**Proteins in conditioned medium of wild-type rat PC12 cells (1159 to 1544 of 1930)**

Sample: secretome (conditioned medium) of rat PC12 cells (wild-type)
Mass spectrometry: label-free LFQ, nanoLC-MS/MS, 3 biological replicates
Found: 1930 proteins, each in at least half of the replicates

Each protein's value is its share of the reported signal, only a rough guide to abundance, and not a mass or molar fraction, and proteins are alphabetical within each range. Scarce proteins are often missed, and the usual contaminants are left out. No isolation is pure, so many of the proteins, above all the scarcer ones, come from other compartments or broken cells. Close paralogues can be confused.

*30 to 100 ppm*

| Gene | Name | Annotated in |
| --- | --- | --- |
| Eif2b1 | Translation initiation factor eIF2B subunit alpha | cytoplasm and cytosol |
| Hadha | Trifunctional enzyme subunit alpha, mitochondrial | mitochondrion |
| Parva | Alpha-parvin | cell junction and focal adhesion |
| Tuba4a | Tubulin alpha-4A chain | cytoplasm and cytoskeleton |

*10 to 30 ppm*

| Gene | Protein name | Annotated in |
| --- | --- | --- |
| Abi1 | Abl interactor 1 | cytoplasm and nucleus |
| Acaa1a/Acaa1b | 3-ketoacyl-CoA thiolase A, peroxisomal | peroxisome |
| Acap2 | Arf-GAP with coiled-coil, ANK repeat and PH domain-containing protein 2 | endosome membrane and cell membrane |
| Acox1 | Peroxisomal acyl-coenzyme A oxidase 1 | peroxisome |
| Acp2 | Lysosomal acid phosphatase | lysosome |
| Acsl4 | Long-chain-fatty-acid--CoA ligase 4 | mitochondrion and peroxisome |
| Adam17 | Disintegrin and metalloproteinase domain-containing protein 17 | membrane |
| Adgrl1 | Adhesion G protein-coupled receptor L1 | cell membrane and cell projection |
| Adora2a | Adenosine receptor A2a | cell membrane |
| Adrm1 | Proteasomal ubiquitin receptor ADRM1 | cytoplasm and nucleus |
| Ahi1 | Jouberin | cytoplasm and cytoskeleton |
| Akap6 | A-kinase anchor protein 6 | sarcoplasmic reticulum and nucleus |
| Akr1b7 | Aldo-keto reductase family 1 member B7 | cytoplasm |
| Aldh16a1 | Aldehyde dehydrogenase family 16 member A1 |  |
| Aldh3a2 | Aldehyde dehydrogenase family 3 member A2 | microsome membrane and endoplasmic reticulum |
| Anapc5 | Anaphase-promoting complex subunit 5 | nucleus and cytoplasm |
| Ank3 | Ankyrin-3 | cytoplasm and cytoskeleton |
| Anxa4 | Annexin A4 | zymogen granule membrane |
| Arfgap2 | ADP-ribosylation factor GTPase-activating protein 2 | cytoplasm and Golgi |
| Arfgef2 | Brefeldin A-inhibited guanine nucleotide-exchange protein 2 | cytoplasm and membrane |
| Arhgap17 | Rho GTPase-activating protein 17 | membrane and cytoplasm |
| Arhgef11 | Rho guanine nucleotide exchange factor 11 | cytoplasm and membrane |
| Arhgef7 | Rho guanine nucleotide exchange factor 7 | cell junction and focal adhesion |
| Arl2 | ADP-ribosylation factor-like protein 2 | mitochondrion and cytoplasm |
| Armt1 | Damage-control phosphatase ARMT1 |  |
| Arpc5l | Actin-related protein 2/3 complex subunit 5-like protein | cytoplasm and cytoskeleton |
| Atg5 | Autophagy protein 5 | cytoplasm and preautophagosomal structure membrane |
| Atl1 | Atlastin-1 | endoplasmic reticulum and Golgi |
| Atl3 | Atlastin-3 | endoplasmic reticulum |
| Atp2a2 | Sarcoplasmic/endoplasmic reticulum calcium ATPase 2 | endoplasmic reticulum and sarcoplasmic reticulum membrane |
| Atrn | Attractin | cell membrane and secreted |
| Babam1 | BRISC and BRCA1-A complex member 1 | cytoplasm and nucleus |
| Babam2 | BRISC and BRCA1-A complex member 2 | cytoplasm and nucleus |
| Baiap2 | BAR/IMD domain-containing adapter protein 2 | cytoplasm and membrane |
| Banf1 | Barrier-to-autointegration factor | nucleus and chromosome |
| Basp1 | Brain acid soluble protein 1 | cell membrane and cell projection |
| Bax | Apoptosis regulator BAX | mitochondrion and cytoplasm |
| Bcam | Basal cell adhesion molecule | cell membrane |
| Bcan | Brevican core protein | secreted and extracellular space |
| Becn1 | Beclin-1 | cytoplasm and Golgi |
| Bmp2 | Bone morphogenetic protein 2 | secreted |
| Bzw2 | eIF5-mimic protein 1 | cytoplasm |
| C1qbp | Complement component 1 Q subcomponent-binding protein, mitochondrial | mitochondrion and nucleus |
| C4 | Complement C4 | secreted and cell surface |
| Camk1 | Calcium/calmodulin-dependent protein kinase type 1 | cytoplasm and nucleus |
| Camk2g | Calcium/calmodulin-dependent protein kinase type II subunit gamma | sarcoplasmic reticulum membrane |
| Capg | Macrophage-capping protein | nucleus and cytoplasm |
| Capn5 | Calpain-5 |  |
| Card9 | Caspase recruitment domain-containing protein 9 | cytoplasm |
| Casp3 | Caspase-3 | cytoplasm |
| Casp8 | Caspase-8 | cytoplasm and nucleus |
| Cbln1 | Cerebellin-1 | secreted and postsynaptic cell membrane |
| Cc2d1b | Coiled-coil and C2 domain-containing protein 1B | nucleus |
| Ccdc91 | Coiled-coil domain-containing protein 91 | membrane and Golgi |
| Ccdc93 | Coiled-coil domain-containing protein 93 | early endosome |
| Cd151 | CD151 antigen | cell membrane |
| Cd82 | CD82 antigen | cell membrane |
| Cdc42bpa | Serine/threonine-protein kinase MRCK alpha | cytoplasm and cell projection |
| Cdh1 | Cadherin-1 | cell junction and adherens junction |
| Cdk4 | Cyclin-dependent kinase 4 | cytoplasm and nucleus |
| Cdkn2aip | CDKN2A-interacting protein | nucleus and nucleoplasm |
| Cdon | Cell adhesion molecule-related/down-regulated by oncogenes | cell membrane |
| Chkb | Choline/ethanolamine kinase |  |
| Chm | Rab proteins geranylgeranyltransferase component A 1 | cytoplasm and cytosol |
| Ciao1 | Probable cytosolic iron-sulfur protein assembly protein CIAO1 | cytoplasm |
| Clta | Clathrin light chain A | cytoplasmic vesicle membrane and membrane |
| Commd5 | COMM domain-containing protein 5 | nucleus |
| Cops8 | COP9 signalosome complex subunit 8 | cytoplasm and nucleus |
| Cox4i2 | Cytochrome c oxidase subunit 4 isoform 2, mitochondrial | mitochondrion |
| Cpd | Carboxypeptidase D | cell membrane and nucleus |
| Cpe | Carboxypeptidase E | cytoplasmic vesicle and secretory vesicle |
| Cpox | Oxygen-dependent coproporphyrinogen-III oxidase, mitochondrial | mitochondrion |
| Cs | Citrate synthase, mitochondrial | mitochondrion |
| Csk | Tyrosine-protein kinase CSK | cytoplasm and cell membrane |
| Csnk1d | Casein kinase I isoform delta | cytoplasm and nucleus |
| Cstf1 | Cleavage stimulation factor subunit 1 | nucleus |
| Ctbp2 | C-terminal-binding protein 2 | nucleus and synapse |
| Ctnnbl1 | Beta-catenin-like protein 1 | nucleus |
| Custos | Protein CUSTOS | nucleus |
| Cwc15 | Spliceosome-associated protein CWC15 homolog | nucleus |
| Cyb5r3 | NADH-cytochrome b5 reductase 3 | endoplasmic reticulum and mitochondrion |
| Cyb5r4 | Cytochrome b5 reductase 4 | endoplasmic reticulum |
| Cyp20a1 | Cytochrome P450 20A1 | membrane |
| Czib | CXXC motif containing zinc binding protein |  |
| Dbi | Acyl-CoA-binding protein | endoplasmic reticulum and Golgi |
| Dcaf8 | DDB1- and CUL4-associated factor 8 | nucleus and cytoplasm |
| Dchs1 | Protocadherin-16 | cell membrane |
| Ddr1 | Epithelial discoidin domain-containing receptor 1 | cell membrane |
| Dhfr | Dihydrofolate reductase | mitochondrion and cytoplasm |
| Dhx30 | ATP-dependent RNA helicase DHX30 | cytoplasm and mitochondrion |
| Dhx36 | ATP-dependent DNA/RNA helicase DHX36 | nucleus and cytoplasm |
| Dlat | Dihydrolipoyllysine-residue acetyltransferase component of pyruvate dehydrogenase complex, mitochondrial | mitochondrion |
| Dmd | Dystrophin | cell membrane and sarcolemma |
| Dnajb6 | DnaJ homolog subfamily B member 6 | cytoplasm and perinuclear region |
| Dnajc10 | DnaJ homolog subfamily C member 10 | endoplasmic reticulum |
| Dnajc3 | DnaJ homolog subfamily C member 3 | endoplasmic reticulum |
| Dnm3 | Dynamin-3 | cytoplasm and cytoskeleton |
| Dnmt1 | DNA (cytosine-5)-methyltransferase 1 | nucleus |
| Dnph1 | 5-hydroxymethyl-dUMP N-hydrolase | cytoplasm and nucleus |
| Edc4 | Enhancer of mRNA-decapping protein 4 | cytoplasm and p-body |
| Efna1 | Ephrin-A1 | cell membrane and secreted |
| Eif2b3 | Translation initiation factor eIF2B subunit gamma | cytoplasm and cytosol |
| Elmo3 | Engulfment and cell motility protein 3 | cytoplasm |
| Eloc | Elongin-C | nucleus |
| Emc8 | ER membrane protein complex subunit 8 | endoplasmic reticulum |
| Enpp5 | Ectonucleotide pyrophosphatase/phosphodiesterase family member 5 | membrane |
| Entpd2 | Ectonucleoside triphosphate diphosphohydrolase 2 | cell membrane |
| Epn1 | Epsin-1 | cytoplasm and cell membrane |
| Etfb | Electron transfer flavoprotein subunit beta | mitochondrion |
| Exoc2 | Exocyst complex component 2 | midbody and midbody ring |
| Exoc3 | Exocyst complex component 3 | cytoplasm and perinuclear region |
| Exoc5 | Exocyst complex component 5 | cytoplasm and midbody |
| Exoc7 | Exocyst complex component 7 | cytoplasm and cytosol |
| F11r | Junctional adhesion molecule A | cell junction and tight junction |
| Faf1 | FAS-associated factor 1 | nucleus |
| Fam98a | Protein FAM98A |  |
| Fbxo7 | F-box only protein 7 | cytoplasm and nucleus |
| Fcho2 | F-BAR domain only protein 2 | membrane and clathrin-coated pit |
| Flot2 | Flotillin-2 | membrane and endosome |
| Fnbp1l | Formin-binding protein 1-like | cytoplasm and cytoskeleton |
| Frmd8 | FERM domain-containing protein 8 | cytoplasm and cytosol |
| Fto | Alpha-ketoglutarate-dependent dioxygenase FTO | nucleus and cytoplasm |
| Fuca2 | Plasma alpha-L-fucosidase | secreted |
| Gabarap | Gamma-aminobutyric acid receptor-associated protein | cytoplasmic vesicle and autophagosome membrane |
| Gabarapl2 | Gamma-aminobutyric acid receptor-associated protein-like 2 | cytoplasmic vesicle and autophagosome |
| Gale | UDP-glucose 4-epimerase |  |
| Galk2 | N-acetylgalactosamine kinase |  |
| Gdf15 | Growth/differentiation factor 15 | secreted |
| Gfpt1 | Glutamine--fructose-6-phosphate aminotransferase [isomerizing] 1 |  |
| Gipc1 | PDZ domain-containing protein GIPC1 | cytoplasm and membrane |
| Git1 | ARF GTPase-activating protein GIT1 | cytoplasm and synapse |
| Glul | Glutamine synthetase | cytoplasm and cytosol |
| Gnai1 | Guanine nucleotide-binding protein G(i) subunit alpha-1 | nucleus and cytoplasm |
| Gnb5 | Guanine nucleotide-binding protein subunit beta-5 | membrane |
| Golga7 | Golgin subfamily A member 7 | Golgi |
| Gorasp2 | Golgi reassembly-stacking protein 2 | Golgi and endoplasmic reticulum |
| Gpx1 | Glutathione peroxidase 1 | cytoplasm and mitochondrion |
| Grk2 | Beta-adrenergic receptor kinase 1 | cytoplasm and cell membrane |
| Grn | Progranulin | secreted and lysosome |
| Grwd1 | Glutamate-rich WD repeat-containing protein 1 | nucleus and nucleolus |
| Gsk3a | Glycogen synthase kinase-3 alpha |  |
| Gstm7 | Glutathione S-transferase Mu 7 | cytoplasm |
| Gucy1a1 | Guanylate cyclase soluble subunit alpha-1 | cytoplasm |
| Gys1 | Glycogen [starch] synthase, muscle |  |
| Hbs1l | HBS1-like protein | cytoplasm |
| Herc4 | Probable E3 ubiquitin-protein ligase HERC4 | cytoplasm and cytosol |
| Hmbs | Porphobilinogen deaminase | cytoplasm and cytosol |
| Hmga1 | High mobility group protein HMG-I/HMG-Y | nucleus and chromosome |
| Hmgn2 | Non-histone chromosomal protein HMG-17 | nucleus and cytoplasm |
| Hmox1 | Heme oxygenase 1 | endoplasmic reticulum |
| Hnrnph2 | Heterogeneous nuclear ribonucleoprotein H2 | nucleus and nucleoplasm |
| Hpca | Neuron-specific calcium-binding protein hippocalcin | cytoplasm and cytosol |
| Hsd17b10 | 3-hydroxyacyl-CoA dehydrogenase type-2 | mitochondrion |
| Hspa14 | Heat shock 70 kDa protein 14 | cytoplasm and cytosol |
| Hspbap1 | HSPB1-associated protein 1 | cytoplasm |
| Huwe1 | E3 ubiquitin-protein ligase HUWE1 | cytoplasm and nucleus |
| Idh3a | Isocitrate dehydrogenase [NAD] subunit alpha, mitochondrial | mitochondrion |
| Idh3B | Isocitrate dehydrogenase [NAD] subunit beta, mitochondrial | mitochondrion |
| Idh3g | Isocitrate dehydrogenase [NAD] subunit gamma 1, mitochondrial | mitochondrion |
| Ikbkb | Inhibitor of nuclear factor kappa-B kinase subunit beta | cytoplasm and nucleus |
| Impdh1 | Inosine-5'-monophosphate dehydrogenase 1 | cytoplasm and nucleus |
| Ina | Alpha-internexin |  |
| Irs1 | Insulin receptor substrate 1 | cytoplasm and nucleus |
| Itm2b | Integral membrane protein 2B | Golgi and cell membrane |
| Ivd | Isovaleryl-CoA dehydrogenase, mitochondrial | mitochondrion |
| Iws1 | Protein IWS1 homolog | nucleus |
| Jmjd6 | Bifunctional arginine demethylase and lysyl-hydroxylase JMJD6 | nucleus and nucleoplasm |
| Jup | Junction plakoglobin | cell junction and adherens junction |
| Kcnn3 | Small conductance calcium-activated potassium channel protein 3 | cell membrane and cytoplasm |
| Keap1 | Kelch-like ECH-associated protein 1 | cytoplasm and nucleus |
| Kidins220 | Kinase D-interacting substrate of 220 kDa | membrane and late endosome |
| Kif1b | Kinesin-like protein KIF1B | cytoplasm and cytoskeleton |
| Kifbp | KIF-binding protein | cytoplasm and cytoskeleton |
| Lamp2 | Lysosome-associated membrane glycoprotein 2 | lysosome and endosome membrane |
| Larp7 | La-related protein 7 | nucleus and nucleoplasm |
| Lcmt1 | Leucine carboxyl methyltransferase 1 |  |
| Ldhb | L-lactate dehydrogenase B chain | cytoplasm and mitochondrion |
| Leo1 | RNA polymerase-associated protein LEO1 | nucleus |
| Lrrc59 | Leucine-rich repeat-containing protein 59 | microsome membrane and endoplasmic reticulum |
| Lypla1 | Acyl-protein thioesterase 1 | cytoplasm and cell membrane |
| Manf | Mesencephalic astrocyte-derived neurotrophic factor | secreted and endoplasmic reticulum |
| Mapk14 | Mitogen-activated protein kinase 14 | cytoplasm and nucleus |
| Mapk7 | Mitogen-activated protein kinase 7 | cytoplasm and nucleus |
| Mapk8ip3 | C-Jun-amino-terminal kinase-interacting protein 3 | cytoplasm and Golgi |
| Mapkapk3 | MAP kinase-activated protein kinase 3 | nucleus and cytoplasm |
| Marcksl1 | MARCKS-related protein | cytoplasm and cytoskeleton |
| Mark2 | Serine/threonine-protein kinase MARK2 | cell membrane and lateral cell membrane |
| Mbnl2 | Muscleblind-like protein 2 | nucleus and cytoplasm |
| Mcm6 | DNA replication licensing factor MCM6 | nucleus and chromosome |
| Mcmbp | Mini-chromosome maintenance complex-binding protein | nucleus |
| Mcts1 | Malignant T-cell-amplified sequence 1 | cytoplasm |
| Memo1 | Protein MEMO1 |  |
| Metap2 | Methionine aminopeptidase 2 | cytoplasm |
| Mgat1 | Alpha-1,3-mannosyl-glycoprotein 2-beta-N-acetylglucosaminyltransferase | Golgi and cytoplasm |
| Mgat5 | Alpha-1,6-mannosylglycoprotein 6-beta-N-acetylglucosaminyltransferase A | Golgi and secreted |
| Mink1 | Misshapen-like kinase 1 | cytoplasm and postsynaptic density |
| Mmp14 | Matrix metalloproteinase-14 | cell membrane and melanosome |
| Morf4l2 | Mortality factor 4-like protein 2 | nucleus |
| Msra | Mitochondrial peptide methionine sulfoxide reductase | mitochondrion and cytoplasm |
| Mtdh | Protein LYRIC | endoplasmic reticulum and nucleus |
| Mtmr6 | Phosphatidylinositol-3,5-bisphosphate 3-phosphatase MTMR6 | cytoplasm and endoplasmic reticulum |
| Mtor | Serine/threonine-protein kinase mTOR | lysosome and endoplasmic reticulum |
| Mvb12a | Multivesicular body subunit 12A | cytoplasm and cytoskeleton |
| Mxra8 | Matrix remodeling-associated protein 8 | cell membrane and cell junction |
| Naprt | Nicotinate phosphoribosyltransferase | cytoplasm and cytosol |
| Ncstn | Nicastrin | membrane and cytoplasmic vesicle membrane |
| Ndrg1 | Protein NDRG1 | cytoplasm and cytosol |
| Ndrg4 | Protein NDRG4 | cytoplasm and cytosol |
| Necap2 | Adaptin ear-binding coat-associated protein 2 | cytoplasmic vesicle and clathrin-coated vesicle membrane |
| Nefm | Neurofilament medium polypeptide | cytoplasm and cytoskeleton |
| Nit1 | Deaminated glutathione amidase | mitochondrion and cytoplasm |
| Npr1 | Atrial natriuretic peptide receptor 1 | membrane |
| Nqo1 | NAD(P)H dehydrogenase [quinone] 1 | cytoplasm and cytosol |
| Ntrk1 | High affinity nerve growth factor receptor | cell membrane and early endosome membrane |
| Nudcd2 | NudC domain-containing protein 2 | chromosome and centromere |
| Nudt4 | Diphosphoinositol polyphosphate phosphohydrolase 2 | cytoplasm |
| Nup54 | Nuclear pore complex protein Nup54 | nucleus and nuclear pore complex |
| Nup58 | Nucleoporin p58/p45 | nucleus and nuclear pore complex |
| Nup62 | Nuclear pore glycoprotein p62 | nucleus and nuclear pore complex |
| Ocrl | Inositol polyphosphate 5-phosphatase OCRL | cytoplasmic vesicle and phagosome membrane |
| Oga | Protein O-GlcNAcase | nucleus and cytoplasm |
| Ogfr | Opioid growth factor receptor | cytoplasm and perinuclear region |
| Oxct1 | Succinyl-CoA:3-ketoacid coenzyme A transferase 1, mitochondrial | mitochondrion |
| P2ry12 | P2Y purinoceptor 12 | cell membrane |
| Paf1 | RNA polymerase II-associated factor 1 homolog | nucleus |
| Pcdh3 | Protocadherin-3 | cell membrane |
| Pdcd10 | Programmed cell death protein 10 | cytoplasm and Golgi |
| Pde3a | cGMP-inhibited 3',5'-cyclic phosphodiesterase 3A | membrane and cytoplasm |
| Pdhb | Pyruvate dehydrogenase E1 component subunit beta, mitochondrial | mitochondrion |
| Pds5a | Sister chromatid cohesion protein PDS5 homolog A | nucleus |
| Pds5b | Sister chromatid cohesion protein PDS5 homolog B | nucleus |
| Pelo | Protein pelota homolog | cytoplasm |
| Pelp1 | Proline-, glutamic acid- and leucine-rich protein 1 | nucleus and nucleolus |
| Pggt1b | Geranylgeranyl transferase type-1 subunit beta |  |
| Pgrmc1 | Membrane-associated progesterone receptor component 1 | microsome membrane and smooth endoplasmic reticulum membrane |
| Phaf1 | Phagosome assembly factor 1 | cytoplasm and preautophagosomal structure |
| Pik3r4 | Phosphoinositide 3-kinase regulatory subunit 4 | late endosome and cytoplasmic vesicle |
| Pip5k1a | Phosphatidylinositol 4-phosphate 5-kinase type-1 alpha | cell membrane and cytoplasm |
| Pkn2 | Serine/threonine-protein kinase N2 | cytoplasm and nucleus |
| Plbd2 | Putative phospholipase B-like 2 | lysosome |
| Plscr3 | Phospholipid scramblase 3 | mitochondrion and nucleus |
| Pold1 | DNA polymerase delta catalytic subunit | nucleus |
| Polr1b | DNA-directed RNA polymerase I subunit RPA2 | nucleus and nucleolus |
| Polr2e | DNA-directed RNA polymerases I, II, and III subunit RPABC1 | nucleus and nucleolus |
| Ppat | Amidophosphoribosyltransferase |  |
| Ppfia4 | Liprin-alpha-4 | cytoplasm and cell surface |
| Ppil3 | Peptidyl-prolyl cis-trans isomerase-like 3 |  |
| Ppp1r9a | Neurabin-1 | cytoplasm and cytoskeleton |
| Ppp4c | Serine/threonine-protein phosphatase 4 catalytic subunit | cytoplasm and nucleus |
| Ppp4r1 | Serine/threonine-protein phosphatase 4 regulatory subunit 1 |  |
| Pqbp1 | Polyglutamine-binding protein 1 | nucleus and cytoplasmic granule |
| Prdx3 | Thioredoxin-dependent peroxide reductase, mitochondrial | mitochondrion and cytoplasm |
| Prkab1 | 5'-AMP-activated protein kinase subunit beta-1 |  |
| Prkag1 | 5'-AMP-activated protein kinase subunit gamma-1 |  |
| Prkar2b | cAMP-dependent protein kinase type II-beta regulatory subunit | cytoplasm and cell membrane |
| Prp4k | Serine/threonine-protein kinase PRP4 homolog | nucleus and chromosome |
| Psmb10 | Proteasome subunit beta type-10 | cytoplasm and nucleus |
| Pter | N-acetyltaurine hydrolase | cytoplasm and cytosol |
| Ptms | Parathymosin |  |
| Ptp4a2 | Protein tyrosine phosphatase type IVA 2 | cell membrane and early endosome |
| Ptpn6 | Tyrosine-protein phosphatase non-receptor type 6 | cytoplasm and nucleus |
| Ptpra | Receptor-type tyrosine-protein phosphatase alpha | cell membrane and cell junction |
| Rab18 | Ras-related protein Rab-18 | endoplasmic reticulum and Golgi |
| Rab1b | Ras-related protein Rab-1B | cytoplasm and membrane |
| Rab27a | Ras-related protein Rab-27A | membrane and melanosome |
| Rab3gap2 | Rab3 GTPase-activating protein non-catalytic subunit | cytoplasm and endoplasmic reticulum |
| Rab4b | Ras-related protein Rab-4B | cell membrane and early endosome membrane |
| Rab8b | Ras-related protein Rab-8B | cell membrane and cytoplasmic vesicle |
| Rabepk | Rab9 effector protein with kelch motifs | cytoplasm and endosome membrane |
| Rabggta | Geranylgeranyl transferase type-2 subunit alpha |  |
| Rala | Ras-related protein Ral-A | cell membrane and cleavage furrow |
| Ralgapb | Ral GTPase-activating protein subunit beta |  |
| Rasa1 | Ras GTPase-activating protein 1 | cytoplasm |
| Rbck1 | RanBP-type and C3HC4-type zinc finger-containing protein 1 |  |
| Rgs7 | Regulator of G-protein signaling 7 | cytoplasm and cytosol |
| Ric8a | Chaperone Ric-8A | cytoplasm and cell cortex |
| Rnaseh2a | Ribonuclease H2 subunit A | nucleus |
| Robo1 | Roundabout homolog 1 | cell membrane and cell projection |
| Rpap3 | RNA polymerase II-associated protein 3 |  |
| Rpl36a | Large ribosomal subunit protein eL42 | cytoplasm |
| Rplp2 | Large ribosomal subunit protein P2 |  |
| Rpn1 | Dolichyl-diphosphooligosaccharide--protein glycosyltransferase subunit 1 | endoplasmic reticulum |
| Rps15 | Small ribosomal subunit protein uS19 | cytoplasm |
| Rps6ka1 | Ribosomal protein S6 kinase alpha-1 | nucleus and cytoplasm |
| RragB | Ras-related GTP-binding protein B | cytoplasm and lysosome |
| Rtn4 | Reticulon-4 | endoplasmic reticulum and cell membrane |
| Sar1b | Small COPII coat GTPase SAR1B | endoplasmic reticulum and Golgi |
| Sart1 | U4/U6.U5 tri-snRNP-associated protein 1 | nucleus |
| Sbds | Ribosome maturation protein SBDS | cytoplasm and nucleus |
| Scarb2 | Lysosome membrane protein 2 | lysosome |
| Scly | Selenocysteine lyase | cytoplasm and cytosol |
| Scpep1 | Retinoid-inducible serine carboxypeptidase | secreted |
| Scyl1 | N-terminal kinase-like protein | cytoplasm and cytoskeleton |
| Sdha | Succinate dehydrogenase [ubiquinone] flavoprotein subunit, mitochondrial | mitochondrion |
| Septin10 | Septin-10 | cytoplasm and cytoskeleton |
| Septin3 | Neuronal-specific septin-3 | cytoplasm and cytoskeleton |
| Serpine1 | Plasminogen activator inhibitor 1 | secreted |
| Setd3 | Actin-histidine N-methyltransferase | cytoplasm and nucleus |
| Sf3b4 | Splicing factor 3B subunit 4 | nucleus |
| Sgsm3 | Small G protein signaling modulator 3 | cytoplasm |
| Sgta | Small glutamine-rich tetratricopeptide repeat-containing protein alpha | cytoplasm and nucleus |
| Sh3gl2 | Endophilin-A1 | cytoplasm and membrane |
| Sh3glb2 | Endophilin-B2 | cytoplasm |
| Shoc2 | Leucine-rich repeat protein SHOC-2 | cytoplasm and nucleus |
| Siae | Sialate O-acetylesterase | lysosome |
| Sirt2 | NAD-dependent protein deacetylase sirtuin-2 | nucleus and cytoplasm |
| Slc25a1 | Tricarboxylate transport protein, mitochondrial | mitochondrion |
| Slc25a5 | ADP/ATP translocase 2 | mitochondrion and membrane |
| Slc2a1 | Solute carrier family 2, facilitated glucose transporter member 1 | cell membrane and photoreceptor inner segment |
| Slc38a2 | Sodium-coupled neutral amino acid symporter 2 | cell membrane |
| Slc39a6 | Zinc transporter ZIP6 | cell membrane and cell projection |
| Slc44a1 | Choline transporter-like protein 1 | cell membrane and mitochondrion |
| Slc44a2 | Choline transporter-like protein 2 | cell membrane and mitochondrion |
| Smarca4 | SWI/SNF-related matrix-associated actin-dependent regulator of chromatin subfamily A member 4 | nucleus |
| Smc1a | Structural maintenance of chromosomes protein 1A | nucleus and chromosome |
| Smndc1 | Survival of motor neuron-related-splicing factor 30 | nucleus and cajal body |
| Smpd3 | Sphingomyelin phosphodiesterase 3 | Golgi and cell membrane |
| Smug1 | Single-strand selective monofunctional uracil-DNA glycosylase | nucleus |
| Sncb | Beta-synuclein | cytoplasm |
| Snu13 | NHP2-like protein 1 | nucleus and nucleolus |
| Snx5 | Sorting nexin-5 | endosome and early endosome |
| Spg21 | Maspardin | cytoplasm |
| Src | Proto-oncogene tyrosine-protein kinase Src | cell membrane and mitochondrion |
| Srgap2 | SLIT-ROBO Rho GTPase-activating protein 2 | cell membrane and cell projection |
| Srsf6 | Serine/arginine-rich splicing factor 6 | nucleus |
| Ssu72 | RNA polymerase II subunit A C-terminal domain phosphatase SSU72 | nucleus and cytoplasm |
| Stambp | STAM-binding protein | nucleus and membrane |
| Stmn2 | Stathmin-2 | cytoplasm and perinuclear region |
| Stx12 | Syntaxin-12 | endosome membrane and Golgi |
| Stx4 | Syntaxin-4 | cell membrane and cell projection |
| Syn1 | Synapsin-1 | synapse and Golgi |
| Syt4 | Synaptotagmin-4 | cytoplasmic vesicle and secretory vesicle |
| Taok1 | Serine/threonine-protein kinase TAO1 | cytoplasm |
| Tenm2 | Teneurin-2 | cell membrane and presynaptic cell membrane |
| Timp2 | Metalloproteinase inhibitor 2 | secreted |
| Tle3/Tle4 | Transducin-like enhancer protein 3 | nucleus |
| Tm9sf2 | Transmembrane 9 superfamily member 2 | endosome membrane and Golgi |
| Tmed2 | Transmembrane emp24 domain-containing protein 2 | cytoplasmic vesicle membrane and cytoplasmic vesicle |
| Tmed7 | Transmembrane emp24 domain-containing protein 7 | endoplasmic reticulum and Golgi |
| Tmed9 | Transmembrane emp24 domain-containing protein 9 | endoplasmic reticulum and Golgi |
| Tmem30a | Cell cycle control protein 50A | membrane and Golgi |
| Tom1l1 | TOM1-like protein 1 | Golgi and endosome membrane |
| Tomm34 | Mitochondrial import receptor subunit TOM34 | cytoplasm and mitochondrion |
| Top2a | DNA topoisomerase 2-alpha | cytoplasm and nucleus |
| Tor1aip1 | Torsin-1A-interacting protein 1 | nucleus |
| Tprkb | EKC/KEOPS complex subunit Tprkb | cytoplasm and cytosol |
| Trappc3 | Trafficking protein particle complex subunit 3 | Golgi and endoplasmic reticulum |
| Trappc4 | Trafficking protein particle complex subunit 4 | postsynaptic cell membrane and Golgi |
| Trip12 | E3 ubiquitin-protein ligase TRIP12 | nucleus and nucleoplasm |
| Tst | Thiosulfate sulfurtransferase | mitochondrion |
| Ube2b | Ubiquitin-conjugating enzyme E2 B | cell membrane and nucleus |
| Ublcp1 | Ubiquitin-like domain-containing CTD phosphatase 1 | nucleus |
| Unc119 | Protein unc-119 homolog A | cytoplasm and cytoskeleton |
| Unc5b | Netrin receptor UNC5B | cell membrane and membrane raft |
| Urod | Uroporphyrinogen decarboxylase | cytoplasm and cytosol |
| Usp19 | Ubiquitin carboxyl-terminal hydrolase 19 | endoplasmic reticulum |
| Usp4 | Ubiquitin carboxyl-terminal hydrolase 4 | cytoplasm and nucleus |
| Vamp7 | Vesicle-associated membrane protein 7 | cytoplasmic vesicle and secretory vesicle membrane |
| Vapb | Vesicle-associated membrane protein-associated protein B | endoplasmic reticulum |
| Vdac3 | Non-selective voltage-gated ion channel VDAC3 | mitochondrion and membrane |
| Vps35l | VPS35 endosomal protein-sorting factor-like | membrane and endosome |
| Vps4a | Vacuolar protein sorting-associated protein 4A | late endosome membrane and midbody |
| Vps52 | Vacuolar protein sorting-associated protein 52 homolog | Golgi and endosome membrane |
| Vwa1 | von Willebrand factor A domain-containing protein 1 | secreted and extracellular space |
| Washc1 | WASH complex subunit 1 | early endosome membrane and recycling endosome membrane |
| Wdr5 | WD repeat-containing protein 5 | nucleus |
| Wdr55 | WD repeat-containing protein 55 | nucleus and nucleolus |
| Wdr6 | tRNA (34-2'-O)-methyltransferase regulator WDR6 | cytoplasm |
| Wdr7 | WD repeat-containing protein 7 |  |
| Wipi2 | WD repeat domain phosphoinositide-interacting protein 2 | preautophagosomal structure membrane |
| Wnk1 | Serine/threonine-protein kinase WNK1 | cytoplasm and nucleus |
| Xkr7 | XK-related protein 7 | cell membrane |
| Zc3h15 | Zinc finger CCCH domain-containing protein 15 | cytoplasm and nucleus |
| Zfr | Zinc finger RNA-binding protein | nucleus and cytoplasm |
| Zwint | Outer kinetochore KNL1 complex subunit ZWINT | nucleus and chromosome |

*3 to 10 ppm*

| Symbol | Description | Annotated in |
| --- | --- | --- |
| Cdc5l | Cell division cycle 5-like protein | nucleus and cytoplasm |
| Fuca1 | Tissue alpha-L-fucosidase | lysosome |
| Gyg1 | Glycogenin-1 | cytoplasm and nucleus |
| Hmox2 | Heme oxygenase 2 | microsome membrane and endoplasmic reticulum |
| Lrrfip2 | Leucine-rich repeat flightless-interacting protein 2 |  |
| Mpped2 | Metallophosphoesterase MPPED2 |  |
| Rab3gap1 | Rab3 GTPase-activating protein catalytic subunit | cytoplasm and endoplasmic reticulum |